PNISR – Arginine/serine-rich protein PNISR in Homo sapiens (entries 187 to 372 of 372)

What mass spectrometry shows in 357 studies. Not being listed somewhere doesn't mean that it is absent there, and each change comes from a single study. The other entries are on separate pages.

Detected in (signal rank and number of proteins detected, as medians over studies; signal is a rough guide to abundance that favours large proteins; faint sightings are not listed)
* astrocytes (Homo sapiens with Severe acute respiratory syndrome coronavirus 2) | no. 3800 of 5600 (1 study)
* hTERT RPE-1 cells | no. 4500 of 7800 (2 studies, 3600 to 5400)
* KG-1 cells | no. 4000 of 6000 (1 study)
* PSN1 cells | no. 4900 of 8900 (1 study)
* RS4;11 cells | no. 3900 of 5800 (1 study)
* MelJuSo cells | no. 4200 of 6700 (1 study)
* Ramos cells | no. 4200 of 6600 (3 studies, 360 to 4500)
* GP2d cells | no. 4300 of 6700 (1 study)
* pancreas | no. 4100 of 6200 (1 study)
* NCI-H2030 cells | no. 4100 of 6200 (1 study)
* KM12SM cells | no. 4300 of 6700 (1 study)
* HUVEC | no. 4900 of 8900 (2 studies, 4100 to 5800)
* HaCaT cells (Homo sapiens with Human alphaherpesvirus 1) | no. 4000 of 5800 (1 study)
* cerebral organoids | no. 4600 of 7500 (3 studies, 2000 to 5000)
* PC-3 cells | no. 4500 of 7200 (2 studies)
* NB4 cells | no. 4100 of 6000 (1 study)
* OCI-Ly1 cells | no. 4700 of 7900 (1 study)
* SET-2 cells | no. 4100 of 5900 (1 study)
* OCI-AML3 cells | no. 4200 of 6000 (1 study)
* articular chondrocytes | no. 4600 of 7200 (1 study)
* Huh7 cells | no. 4600 of 7400 (7 studies, 2100 to 5800)
* BT-474 cells | no. 4200 of 6100 (3 studies, 2500 to 4600)
* AsPC-1 cells | no. 4400 of 6700 (1 study)
* 1321N1 cells | no. 5600 of 11000 (1 study)
* liver endothelial cells | no. 5000 of 8400 (1 study)
* Huh7 cells (Homo sapiens with Severe acute respiratory syndrome coronavirus 2) | no. 4700 of 7600 (1 study)
* prostate cancer cells | no. 5300 of 9600 (1 study)
* mobilized peripheral blood CD34+ cells | no. 5000 of 8300 (1 study)
* BJ-5ta cells | no. 4400 of 6400 (1 study)
* A549 cells | no. 4700 of 7400 (12 studies, middle half 3800 to 4900)
* A-498 cells | no. 4700 of 7400 (1 study)
* cervical squamous cell carcinoma cells | no. 4400 of 6300 (1 study)
* glioblastoma cells | no. 5200 of 8700 (2 studies, 3800 to 6500)
* KM12C cells | no. 4500 of 6800 (1 study)
* HaCaT cells | no. 5000 of 8100 (2 studies, 3800 to 6100)
* pancreatic neuroendocrine neoplasm | no. 4700 of 7000 (1 study)
* fibroblasts (Homo sapiens with Human betaherpesvirus 5) | no. 4600 of 6900 (1 study)
* A549-hACE2 cells | no. 4600 of 6700 (1 study)
* CD4+ T cells | no. 4900 of 7700 (1 study)
* hESC-derived organoids | no. 4800 of 7200 (1 study)
* valve interstitial cells | no. 4900 of 7600 (1 study)
* iPSC-derived astrocytes (Homo sapiens with JC polyomavirus) | no. 4900 of 7600 (1 study)
* KYSE-270 cells | no. 5200 of 8300 (1 study)
* breast tumor | no. 4600 of 6700 (1 study)
* LPS141 cells | no. 4600 of 6600 (1 study)
* placenta barrier model | no. 4900 of 7200 (1 study)
* blood outgrowth endothelial cells | no. 5300 of 8300 (1 study)
* SW1463 cells | no. 5400 of 8600 (1 study)
* leukemic stem/progenitor cells | no. 5100 of 7800 (1 study)
* ovarian tumor | no. 5600 of 8900 (1 study)
* cardiac endothelial cells | no. 5400 of 8400 (1 study)
* BLM cells | no. 5200 of 7700 (1 study)
* MD55A3 cells | no. 5200 of 7700 (1 study)
* SK-MEL-2 cells | no. 5500 of 8000 (1 study)
* SU.86.86 cells | no. 5500 of 7900 (1 study)
* COR-L24 cells | no. 5800 of 8500 (1 study)
* colorectal tumor | no. 6400 of 10000 (1 study)

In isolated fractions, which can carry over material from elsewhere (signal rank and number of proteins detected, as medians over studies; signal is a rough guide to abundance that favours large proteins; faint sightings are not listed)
* HEK293 cells, polysome fractions 11-20 | no. 260 of 2300 (1 study)

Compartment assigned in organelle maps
* nucleus | NCI-H1568 cells, NCI-H1975 cells, NCI-H2009 cells, NCI-H727 cells
* cytosol (UniProt gives nucleus) | A549 cells

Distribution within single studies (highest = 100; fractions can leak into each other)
* embryoid bodies 100, induced pluripotent stem cells 86, foreskin fibroblasts 43
* SW1990 cells 100, MIA PaCa-2 cells 74, PANC-1 cells 55, AsPC-1 cells 43, down to Panc 10.05 cells 27
* K562 cells 100, NOMO-1 cells 67, MOLM-16 cells 37
* fractions of HEK293T cells: whole 100, microsomes 61, REEP5-positive ER membrane vesicles 50
* fractions of HEK293T cells: whole 100, SEC61b-positive ER membrane vesicles 54, microsomes 44

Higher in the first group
* PR8 virus with NS1 F103/M106 infection vs mock [human A549 cells]: 1.6x (n=6)
* FBL knockdown vs scrambled control, 96 h [cultured human cells]: 1.5x (n=3)
* CB039 (24 h) vs DMSO [human HCT-116 colon cancer cells]: 2.2x (n=4)
* CB093 (24 h) vs DMSO [human HCT-116 colon cancer cells]: 3.3x (n=4)
* indisulam (24 h) vs DMSO [human HCT116 cells]: 1.7x (n=6)
* NDUFA8 knockout vs wild type [human HEK293T cells]: 1.8x (n=3)
* NDUFAF4 knockout vs wild type [human HEK293T cells]: 1.7x (n=3)
* 25 µM mitragynine (24 h) vs DMSO vehicle [human HT-29 colorectal adenocarcinoma cells]: 2.1x (n=5)
* 50 µM mitragynine (24 h) vs DMSO vehicle [human HT-29 colorectal adenocarcinoma cells]: 3.1x (n=5)
* iPSC 201B7 vs parental dermal fibroblasts [human induced pluripotent stem cells 201B7 vs human dermal fibroblasts HDF1388 in culture]: 1.9x (n=3)
* chronic BRAF-inhibitor resistant vs parental, both DMSO-treated [human K029A melanoma cells]: 1.4x (n=3)
* tamoxifen-resistant (TAMR) vs parental, both serum-starved and unstimulated [human MCF7 breast cancer cells]: 1.5x (n=3)
* 5 uM brequinar (7 days) vs DMSO [human PaTu-8902 pancreatic cancer cells]: 1.4x (n=3)
* 500 nM decitabine vs untreated [human SKOV3-IP1 ovarian cancer cells]: 3.4x (n=3)
* M1-like polarization (IFN-gamma + LPS) vs M0 macrophages [PMA-differentiated human THP-1 macrophages]: 1.7x (n=3)
* M2-like polarization (IL-4 + IL-13) vs M0 macrophages [PMA-differentiated human THP-1 macrophages]: 1.6x (n=3)

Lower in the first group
* 22Rv1 prostate cancer cells vs benign RWPE-1 cells, both in MEM [human 22Rv1 prostate cancer cells vs human RWPE-1 benign prostate epithelial cells]: 2x (n=3)
* osteogenic induction for 14 days vs growth medium (day 0), mock control cells [human ASC/TERT1 adipose-derived mesenchymal stem cells carrying an empty vector]: 1.7x (n=3)
* cortical organoids (IDMA medium) vs undifferentiated iPSCs [10-week cortical organoids differentiated from human induced pluripotent stem cells vs human induced pluripotent stem cells (UCLiOO017-A-1 line)]: 7.9x (n=3)
* Inflachromene (5 days) vs untreated [proliferative early-passage human IMR90 lung fibroblasts]: 1.7x (n=3)
* serum starvation (0.01% FBS, 1 day) vs complete medium [proliferative early-passage human IMR90 lung fibroblasts]: 1.5x (n=3)
* day 1 vs day 0 of neuronal differentiation [H9 human embryonic stem cells differentiating into induced neurons by NGN2 induction]: 2.5x (n=2)
* day 2 vs day 0 of neuronal differentiation [H9 human embryonic stem cells differentiating into induced neurons by NGN2 induction]: 3.2x (n=2)
* day 4 vs day 0 of neuronal differentiation [H9 human embryonic stem cells differentiating into induced neurons by NGN2 induction]: 3.2x (n=2)
* day 6 vs day 0 of neuronal differentiation [H9 human embryonic stem cells differentiating into induced neurons by NGN2 induction]: 2.8x (n=2); this study has 4 more such comparisons
* day 7 of neuronal induction vs undifferentiated iPSCs [human iPSC-derived cells carrying doxycycline-inducible NGN2, cultured feeder-free]: 1.6x (n=3)
* day 14 of neuronal induction vs undifferentiated iPSCs [human iPSC-derived cells carrying doxycycline-inducible NGN2, cultured feeder-free]: 2.1x (n=3)
* day 28 of neuronal differentiation vs undifferentiated iPSCs [human KOLF2.1J iPSCs differentiated into neurons in culture]: 2.1x (n=5)
* day 5 vs day 0 of doxycycline-induced NGN3 differentiation [human NGN3-inducible iPSC-derived neurons (NGN3m line) differentiated in culture]: quantified only in Day 0 (n=3)
* day 4 of differentiation vs day 0 iPSCs [human Ff-I01 iPSCs differentiated into hepatocyte-like cells in 2D culture]: 1.4x (n=2)
* day 11 of differentiation vs day 0 iPSCs [human Ff-I01 iPSCs differentiated into hepatocyte-like cells in 2D culture]: 1.5x (n=3)
* day 13 of differentiation vs day 0 iPSCs [human Ff-I01 iPSCs differentiated into hepatocyte-like cells in 2D culture]: 2.1x (n=3)
* day 17 of differentiation vs day 0 iPSCs [human Ff-I01 iPSCs differentiated into hepatocyte-like cells in 2D culture]: 3.9x (n=2)
* day 21 of differentiation vs day 0 iPSCs [human Ff-I01 iPSCs differentiated into hepatocyte-like cells in 2D culture]: 3.9x (n=3)
* LNCaP prostate cancer cells vs benign RWPE-1 cells, both in MEM [human LNCaP prostate cancer cells vs human RWPE-1 benign prostate epithelial cells]: 2.3x (n=3)
* palbociclib (7 days) vs DMSO, in serum-containing medium [human MDA-MB-231 breast cancer cells]: 2.2x (n=2)
* palbociclib (7 days) vs DMSO, serum-free medium for the last 24 h [human MDA-MB-231 breast cancer cells]: 2.1x (n=3)
* radioresistant OE33R vs parental radiosensitive OE33P [human OE33 oesophageal adenocarcinoma cells]: 2x (n=4)
* PC3 prostate cancer cells vs benign RWPE-1 cells, both in MEM [human PC3 prostate cancer cells vs human RWPE-1 benign prostate epithelial cells]: 2.3x (n=3)
* day 8 vs day 0 of neuronal induction, 2D culture [human ReNcell neural stem cells differentiated into neurons]: 1.3x (n=2)
* day 18 vs day 0 of neuronal induction, 2D culture [human ReNcell neural stem cells differentiated into neurons]: 1.4x (n=2)
* retinoic acid in 10% FBS for 6 days vs undifferentiated [human SH-SY5Y neuroblastoma cells]: 1.9x (n=3)
* retinoic acid then retinoic acid plus TPA in 10% FBS for 6 days vs undifferentiated [human SH-SY5Y neuroblastoma cells]: 1.5x (n=3)
* retinoic acid then retinoic acid plus TPA in 3% FBS for 6 days vs undifferentiated [human SH-SY5Y neuroblastoma cells]: 1.5x (n=3)
* PMA-differentiated M0 macrophages vs undifferentiated THP-1 monocytes [PMA-differentiated human THP-1 macrophages vs human THP-1 cells]: 2.3x (n=3)
* aging vs control [human WI-38 fibroblast cells]: 2.2x

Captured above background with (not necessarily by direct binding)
* anti-SND1 pull-down vs IgG, SARS-CoV-2 infected cells [co-immunoprecipitations from human A549-ACE2 cells]: 2.3x (n=2)
* BirA*-ARGLU1 pull-down vs BirA* alone, both vehicle-treated [BioID streptavidin pull-downs of BirA*-ARGLU1 from human Flp-In T-REx 293 cells vs streptavidin pull-downs of BirA* control from human Flp-In T-REx 293 cells]: 19x (n=2)
* BirA-ADAR1 p110 EAA mutant vs BirA-GFP, both interferon alpha 2a treated [BioID proximity-labeling pull-downs from human Flp-In T-REx 293 cells]: quantified only in p110 EAA IFN (n=3)
* BirA-ADAR1 p110 EAA mutant vs BirA-GFP, both poly(I:C) treated [BioID proximity-labeling pull-downs from human Flp-In T-REx 293 cells]: quantified only in p110 EAA poly(I:C) (n=3)
* RNase H digestion of 28S rRNA vs no RNase H [UV-crosslinked human HCT116 cells, RNA-crosslinked proteins released by targeted RNase H digestion]: 2.2x (n=5)
* EYA4-APEX vs cytosolic APEX [APEX proximity-labelling streptavidin pull-downs from human HEK293 cells expressing mu-opioid receptor]: 6x (n=3)
* full-length RNPS1-TurboID vs NLS-TurboID control [streptavidin pull-downs of biotinylated proteins from human HEK293 Flp-In T-REx cells expressing FLAG-TurboID constructs]: quantified only in RNPS1 full-length (n=4)
* RNPS1 C-terminal deletion-TurboID vs NLS-TurboID control [streptavidin pull-downs of biotinylated proteins from human HEK293 Flp-In T-REx cells expressing FLAG-TurboID constructs]: quantified only in RNPS1 DelC (n=4)
* full-length RNPS1-UltraID vs NLS-UltraID control [streptavidin pull-downs of biotinylated proteins from human HEK293 Flp-In T-REx cells expressing Myc-UltraID constructs]: quantified only in RNPS1 full-length (n=4)
* organic solvent extraction followed by Ti4+-IMAC capture vs total cell lysate [human 293T cells]: 36x (n=3)
* oligo-pS94-NME1 bait vs pS94-NME1 bait [NME1 pull-downs from human HEK293T cell lysate]: quantified only in oligo-pS94-NME1 (n=4, technical repeats)
* oligo-pS94-NME1 bait vs unphosphorylated NME1 bait [NME1 pull-downs from human HEK293T cell lysate]: quantified only in oligo-pS94-NME1 (n=4, technical repeats)
* MBD3-3xFLAG pull-down vs untagged control pull-down [anti-FLAG pull-downs from nuclear extract of human induced pluripotent stem cells]: quantified only in MBD3-FLAG (n=3)
* NS5 BioID vs negative control [BioID proximity-labelled proteins from human T-REx HEK293 cells]: 4.4x (n=4)

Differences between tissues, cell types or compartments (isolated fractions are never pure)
* blood outgrowth endothelial cells vs umbilical vein endothelial cells, both untreated [Homo sapiens]: 1.9x lower (n=3)
* nucleus vs cytosol, resting cells [Homo sapiens CD4+ T cells]: 2.2x higher (n=3)
* membrane/organelle fraction vs cytosol, resting cells [Homo sapiens CD4+ T cells]: 2.2x higher (n=3)
* fibroblasts vs iPSCs [Homo sapiens]: 2x lower (n=3)
* foreskin fibroblasts vs H9 embryonic stem cells [Homo sapiens]: 1.5x lower (n=3)
* foreskin fibroblasts vs HS980 embryonic stem cells [Homo sapiens]: 1.6x lower (n=3)
* nuclear fraction vs cytoplasmic fraction [Homo sapiens HEK293F cells]: quantified only in nucleus input (n=4)
* microsomes vs cell lysate [human HEK293T cells expressing cleavable epitope-tagged REEP5]: 1.7x lower (n=3)
* microsomes vs cell lysate [human HEK293T cells expressing cleavable epitope-tagged SEC61b]: 2.2x lower (n=3)
* RKO cells vs iPSCs [Homo sapiens]: 1.5x lower (n=3)

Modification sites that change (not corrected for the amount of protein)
* K367 acetylation (Q8TF01): HDAC3 knockout with catalytically inactive HDAC3 vs wild type [human HAP1 cells]: 1.7x higher (n=3)
* K367 acetylation (Q8TF01): KANSL2 knockout vs wild type [human JJN3 multiple myeloma cells]: 1.4x higher (n=4)
* K431 acetylation (Q8TF01): HDAC3 knockout with catalytically inactive HDAC3 vs wild type [human HAP1 cells]: 1.6x higher (n=3)
* K431 acetylation (Q8TF01): KANSL2 knockout vs wild type [human JJN3 multiple myeloma cells]: 1.4x higher (n=4)
* K439 acetylation (Q8TF01): HDAC3 knockout with catalytically inactive HDAC3 vs wild type [human HAP1 cells]: 1.5x higher (n=3)
* K730 acetylation (Q8TF01): KANSL2 knockout vs wild type [human JJN3 multiple myeloma cells]: 1.4x higher (n=4)
* S204 phosphorylation (Q8TF01): Prostetin (250 nM, 1 h) vs DMSO, both stimulated with bFGF [human D425 medulloblastoma cells]: 1.4x lower (n=3)
* S211 phosphorylation (Q8TF01): 2 µM rosiglitazone vs solvent control [differentiated human SGBS adipocytes at day 12]: 2.8x lower (n=4)
* S286 phosphorylation (Q8TF01): DYRK1B-SFB overexpression (doxycycline, 36 h) vs DYRK1B control line [human RPE1 epithelial cells]: 2.2x lower (n=2)
* S290 phosphorylation (Q8TF01): HBSS starvation (1 h) vs fed DMEM [human A549 cells]: 3.2x lower (n=6)
* S290 phosphorylation (Q8TF01): rapamycin (1 h) vs untreated in DMEM [human A549 cells]: 2.8x lower (n=6)
* S290 phosphorylation (Q8TF01): rapamycin vs DMSO, both with anti-IgM [human BL-2 Burkitt lymphoma cells]: 1.8x lower (n=2)
* S290 phosphorylation (Q8TF01): USP7 inhibitor (2 h) vs untreated [human retinal pigment epithelial cells]: 1.3x lower (n=3)
* S290 phosphorylation (Q8TF01): USP7 inhibitor (4 h) vs untreated [human retinal pigment epithelial cells]: 1.7x lower (n=2)
* S290 phosphorylation (Q8TF01): 4 days vs 0 min of differentiation [human pluripotent stem cells differentiating into cerebral organoids]: 1.5x lower (n=4)
* S290 phosphorylation (Q8TF01): 8 days vs 0 min of differentiation [human pluripotent stem cells differentiating into cerebral organoids]: 1.6x lower (n=4)
* S290 phosphorylation (Q8TF01): LB-100 (4 µM, 12 h) vs untreated [human SW-480 colorectal adenocarcinoma cells]: 1.5x lower (n=4)
* S290 phosphorylation (Q8TF01): MRTX1257 (24 h) vs DMSO [human SW837 colorectal cancer cells]: 1.4x lower (n=4)
* S311 phosphorylation (Q8TF01): HBSS starvation (1 h) vs fed DMEM [human A549 cells]: 4.3x lower (n=6)
* S311 phosphorylation (Q8TF01): rapamycin (1 h) vs untreated in DMEM [human A549 cells]: 3.6x lower (n=6)
* S311 phosphorylation (Q8TF01): rapamycin vs DMSO, both with anti-IgM [human BL-2 Burkitt lymphoma cells]: 2.3x lower (n=2)
* S311 phosphorylation (Q8TF01): vvDD-IL2 vaccinia virus infection vs mock [human PANC-1 pancreatic carcinoma cells]: 1.3x lower (n=4)
* S313 phosphorylation (Q8TF01): rapamycin vs DMSO, both with anti-IgM [human BL-2 Burkitt lymphoma cells]: 1.9x lower (n=2)
* S313 phosphorylation (Q8TF01): vvDD-IL2 vaccinia virus infection vs mock [human PANC-1 pancreatic carcinoma cells]: 1.3x lower (n=4)
* S321 phosphorylation (Q8TF01): rapamycin vs DMSO, both with anti-IgM [human BL-2 Burkitt lymphoma cells]: 1.9x lower (n=2)
* S465 phosphorylation (Q8TF01): TNF plus Smac mimetic plus IDN-6556 vs TNF plus Smac mimetic (3 h) [human U937 cells (control clones)]: quantified only in TNF+Smac 3 h (n=7)
* S467 phosphorylation (Q8TF01): 10% serum (10 min) vs untreated [human BT-474 cells]: 9x higher (n=4)
* S467 phosphorylation (Q8TF01): 10% serum (10 min) vs untreated [human ML-1 cells]: 2.5x higher (n=4)
* S561 phosphorylation (Q8TF01): okadaic acid vs untreated [human retinal pigment epithelial cells]: 1.3x lower (n=3)
* S563 phosphorylation (Q8TF01): MRTX1257 (72 h) vs DMSO [human NCI-H358 lung cancer cells]: 1.4x higher (n=4)
* S563 phosphorylation (Q8TF01): MRTX1257 (24 h) vs DMSO [human MIA PaCa-2 pancreatic cancer cells]: 1.5x higher (n=4)
* S563 phosphorylation (Q8TF01): brigatinib (2.5 µM, 1 h) vs untreated [human OVCAR-8 ovarian cancer cells]: 1.8x higher (n=3)
* S563 phosphorylation (Q8TF01): okadaic acid vs untreated [human retinal pigment epithelial cells]: 1.3x lower (n=3)
* S563 phosphorylation (Q8TF01): 8 days vs 0 min of differentiation [human pluripotent stem cells differentiating into cerebral organoids]: 1.4x lower (n=4)
* S597 phosphorylation (Q8TF01): 30 min anti-IgM stimulation vs unstimulated, both with DMSO solvent [human BL-2 Burkitt lymphoma cells]: 3.7x higher (n=2)
* S597 phosphorylation (Q8TF01): vvDD-IL2 vaccinia virus infection vs mock [human PANC-1 pancreatic carcinoma cells]: 1.5x higher (n=4)
* S601 phosphorylation (Q8TF01): activation for 15 min vs unstimulated [human Jurkat T cells]: 1.7x lower (n=3)
* S670 phosphorylation (Q8TF01): PIM3 overexpression vs control [human liver cancer cells]: 2x lower (n=3)
* S724 phosphorylation (Q8TF01): vvDD-IL2 vaccinia virus infection vs mock [human PANC-1 pancreatic carcinoma cells]: 1.8x lower (n=4)
* S726 phosphorylation (Q8TF01): activation for 15 min vs unstimulated [human Jurkat T cells]: 2x lower (n=3)
* S726 phosphorylation (Q8TF01): activation for 6 h vs unstimulated [human Jurkat T cells]: 3.7x lower (n=3)
* S726 phosphorylation (Q8TF01): vvDD-IL2 vaccinia virus infection vs mock [human PANC-1 pancreatic carcinoma cells]: 1.7x lower (n=4)
* S726 phosphorylation (Q8TF01): DYRK1A(WT)-SFB overexpression vs parental [human RPE-1 retinal pigment epithelial cells]: 1.3x lower (n=4)
* S726 phosphorylation (Q8TF01): kinase-dead DYRK1A(K188R)-SFB vs wild-type DYRK1A-SFB overexpression [human RPE-1 retinal pigment epithelial cells]: 1.3x higher (n=4)
* S728 phosphorylation (Q8TF01): 8 days vs 0 min of differentiation [human pluripotent stem cells differentiating into cerebral organoids]: 1.4x higher (n=4)
* S762 phosphorylation (Q8TF01): vvDD-IL2 vaccinia virus infection vs mock [human PANC-1 pancreatic carcinoma cells]: 2.2x lower (n=4)
* T297 phosphorylation (Q8TF01): rapamycin vs DMSO, both with anti-IgM [human BL-2 Burkitt lymphoma cells]: 2.3x lower (n=2)
* T297 phosphorylation (Q8TF01): 4 days vs 0 min of differentiation [human pluripotent stem cells differentiating into cerebral organoids]: 1.6x lower (n=4)
* T297 phosphorylation (Q8TF01): 8 days vs 0 min of differentiation [human pluripotent stem cells differentiating into cerebral organoids]: 1.8x lower (n=4)
* T326 phosphorylation (Q8TF01): rapamycin vs DMSO, both with anti-IgM [human BL-2 Burkitt lymphoma cells]: 2.3x lower (n=2)
* T485 phosphorylation (Q8TF01): differentiated adipocytes (solvent) vs preadipocytes [differentiated human SGBS adipocytes at day 12 vs human SGBS preadipocytes]: quantified only in preadipocytes (n=4)